Title: APZ42_015929 (Type I protein arginine methyltransferase), Daphnia magna [A0A162NGK6]

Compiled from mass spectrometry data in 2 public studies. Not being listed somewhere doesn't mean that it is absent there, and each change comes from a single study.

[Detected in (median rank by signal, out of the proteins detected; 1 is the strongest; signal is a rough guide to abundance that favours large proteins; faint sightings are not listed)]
- whole organism [rank 1200 of 2300 (1 study)]
- gut [rank 2200 of 5000 (1 study)]
- whole body [rank 2200 of 4400 (1 study)]